**Plasmodium falciparum PF3D7_0605900 (Elongation of fatty acids protein)**

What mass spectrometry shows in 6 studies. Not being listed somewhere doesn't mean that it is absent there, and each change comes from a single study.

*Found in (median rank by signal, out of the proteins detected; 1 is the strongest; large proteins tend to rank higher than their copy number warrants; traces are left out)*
• gametocytes — rank 320 of 4300 (1 study)
• cultured cells (Plasmodium falciparum with Homo sapiens) — rank 240 of 2500 (1 study)
• cultured cells — rank 390 of 3800 (2 studies, 320 to 460)
• stage V gametocytes — rank 450 of 2300 (1 study)
• asexual blood stage (Plasmodium falciparum with Homo sapiens) — rank 1200 of 5900 (1 study)

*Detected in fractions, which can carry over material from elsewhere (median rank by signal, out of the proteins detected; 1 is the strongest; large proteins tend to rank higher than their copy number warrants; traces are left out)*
• gametocytes, 35-45% sucrose fraction — rank 280 of 1700 (1 study)
• gametocytes, 25-35% sucrose fraction — rank 410 of 1600 (1 study)
• gametocytes, 45-60% sucrose fraction — rank 460 of 1700 (1 study)